== CG13926 (Protein OPI10 homolog) in Drosophila melanogaster ==

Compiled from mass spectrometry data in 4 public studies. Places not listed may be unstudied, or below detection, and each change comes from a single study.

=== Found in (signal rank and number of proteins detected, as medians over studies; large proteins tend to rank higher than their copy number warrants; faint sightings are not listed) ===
- preblastoderm embryo extract — rank 940 of 2500 (1 study)
- S2R+ cells — rank 1400 of 4200 (1 study)
- testis — rank 3600 of 5700 (1 study)

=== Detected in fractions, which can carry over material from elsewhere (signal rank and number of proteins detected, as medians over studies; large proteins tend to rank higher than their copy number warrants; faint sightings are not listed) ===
- L2-4 cells, cytoplasm — rank 450 of 3300 (1 study)
- L2-4 cells, membranes — rank 890 of 3900 (1 study)
- L2-4 cells, soluble nuclear extract — rank 1000 of 3800 (1 study)